Title: Transaldolase (TALDO1), Gallus gallus

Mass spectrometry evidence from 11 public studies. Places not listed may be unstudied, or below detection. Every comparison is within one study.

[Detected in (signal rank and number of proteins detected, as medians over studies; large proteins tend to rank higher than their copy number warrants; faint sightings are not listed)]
chondrogenic micromass culture: rank 210 of 5900 (1 study)
midbrain: rank 210 of 5800 (1 study)
bursa of Fabricius (Gallus gallus with Reticuloendotheliosis virus): rank 370 of 5600 (1 study)
liver: rank 360 of 3300 (2 studies, 220 to 500)
DT40 cells: rank 460 of 5100 (2 studies, 270 to 660)
brain: rank 630 of 6300 (1 study)
embryonic fibroblasts: rank 480 of 2300 (1 study)
skeletal muscle: rank 500 of 1000 (1 study)

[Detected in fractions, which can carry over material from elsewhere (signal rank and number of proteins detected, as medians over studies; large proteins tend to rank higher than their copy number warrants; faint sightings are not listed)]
DT40 cells, chromatin: rank 820 of 5700 (1 study)

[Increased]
susceptible H7N1 HPAIV-infected birds (48 h) vs uninfected controls, in blood plasma of Ross 308 broiler chickens: 14× (n=2)
day 6 vs day 1 of chondrogenic culture, in chondrogenic micromass cultures from chicken embryonic limb bud chondroprogenitor cells: 1.6× (n=3)

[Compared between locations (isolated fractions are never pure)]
migrasomes (collagen) vs cell body, in Gallus gallus embryo cells: 2.5× lower (n=3)
migrasomes (trypsin) vs cell body, in Gallus gallus embryo cells: 2.6× lower (n=2)